# EIF4H – Eukaryotic translation initiation factor 4H, Sus scrofa

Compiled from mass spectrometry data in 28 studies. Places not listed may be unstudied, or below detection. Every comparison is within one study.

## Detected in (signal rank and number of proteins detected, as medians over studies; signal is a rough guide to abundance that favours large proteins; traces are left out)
- peripheral blood mononuclear cells | rank 61 of 2800 (1 study)
- pancreatic ductal organoids | rank 390 of 8300 (1 study)
- pancreas | rank 420 of 6500 (2 studies, 400 to 430)
- IPEC-J2 cells | rank 240 of 2000 (1 study)
- left ventricle | rank 380 of 5000 (1 study)
- IPEC-J2 cells (Sus scrofa with Salmonella enterica) | rank 250 of 2100 (1 study)
- liver | rank 430 of 5600 (1 study)
- longissimus dorsi muscle | rank 430 of 5100 (1 study)
- lung | rank 440 of 4600 (1 study)
- right ventricle | rank 490 of 5000 (1 study)
- lung | rank 490 of 4200 (2 studies, 380 to 600)
- left atrium | rank 560 of 5200 (1 study)
- airway leukocytes | rank 440 of 2400 (1 study)
- skeletal muscle | rank 260 of 780 (1 study)
- skeletal muscle | rank 400 of 1900 (2 studies, 390 to 410)
- right atrium | rank 670 of 5200 (1 study)
- lung lower lobe | rank 530 of 3200 (1 study)
- lung upper lobe | rank 540 of 2900 (1 study)
- endometrium | rank 990 of 5100 (1 study)
- cerebral cortex | rank 970 of 4600 (1 study)
- heart left ventricle | rank 600 of 1300 (1 study)
- caudate nucleus | rank 1200 of 5100 (1 study)
- heart | rank 930 of 2400 (1 study)
- kidney | rank 1100 of 3300 (1 study)
- distal colon | rank 1200 of 3200 (1 study)
- fermented sausage (Sus scrofa with Lactococcus lactis) | rank 950 of 1900 (1 study)
- vocal fold | rank 880 of 1600 (1 study)
- jejunum (Sus scrofa domesticus with Porcine epidemic diarrhea virus) | rank 860 of 1300 (1 study)
- stomach pylorus | rank 1400 of 3000 (1 study)
- stomach fundus | rank 1200 of 2400 (1 study)
- artery | rank 1200 of 2100 (1 study)
- granulosa cells | rank 1700 of 3700 (2 studies, 1600 to 1800)
- proximal colon | rank 1700 of 3500 (1 study)
- anterior pituitary cells | rank 2400 of 6400 (1 study)
- jejunum | rank 2100 of 3500 (1 study)
- pituitary gland | rank 3000 of 6400 (1 study)
- duodenum | rank 2300 of 3500 (1 study)